RPP1A (Large ribosomal subunit protein P1), Zea mays

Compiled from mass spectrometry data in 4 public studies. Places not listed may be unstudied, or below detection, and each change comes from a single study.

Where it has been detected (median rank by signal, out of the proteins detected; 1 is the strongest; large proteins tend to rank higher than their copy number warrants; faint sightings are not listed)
leaf: #400 of 1500 (1 study)
root: #740 of 3100 (2 studies, 370 to 1100)

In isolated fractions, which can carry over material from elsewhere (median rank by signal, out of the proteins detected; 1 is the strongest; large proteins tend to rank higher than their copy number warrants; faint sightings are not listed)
root, soluble fraction: #160 of 1100 (1 study)